Vitis vinifera VIT_10s0071g01060 Pyruvate kinase

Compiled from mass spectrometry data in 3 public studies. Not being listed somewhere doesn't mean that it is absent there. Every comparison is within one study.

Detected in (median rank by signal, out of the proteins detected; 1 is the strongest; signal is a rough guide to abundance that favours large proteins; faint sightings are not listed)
* berry skin  no. 410 of 1000 (1 study)
* berry mesocarp  no. 540 of 1400 (1 study)
* berry skin (Vitis vinifera with Vitis berlandieri with Vitis riparia)  no. 550 of 1000 (1 study)
* young leaf (Vitis vinifera with Grapevine red blotch virus)  no. 980 of 2400 (1 study)
* young leaf  no. 1100 of 2400 (1 study)
* leaf (Vitis vinifera with Grapevine red blotch virus)  no. 1200 of 3000 (1 study)
* leaf petiole (Vitis vinifera with Grapevine red blotch virus)  no. 1400 of 4000 (1 study)
* leaf  no. 1500 of 2900 (1 study)
* leaf petiole  no. 1900 of 3900 (1 study)

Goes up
* berry mesocarp of Niagara Rosada grapevine | veraison vs pre-veraison | 1.9× (n=3)
* berry mesocarp of Niagara Rosada grapevine | post-veraison vs pre-veraison | 2.2× (n=3)